== Danio rerio Complement C3a, tandem duplicate 6 (c3a.6) ==

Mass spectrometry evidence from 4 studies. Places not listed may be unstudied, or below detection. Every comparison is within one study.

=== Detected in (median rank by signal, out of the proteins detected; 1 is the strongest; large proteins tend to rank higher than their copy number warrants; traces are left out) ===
sperm  #1000 of 4700 (1 study)
liver  #2200 of 5200 (1 study)
embryo  #2100 of 3800 (1 study)
atrium  #2500 of 5300 (1 study)
ventricle  #3000 of 5000 (1 study)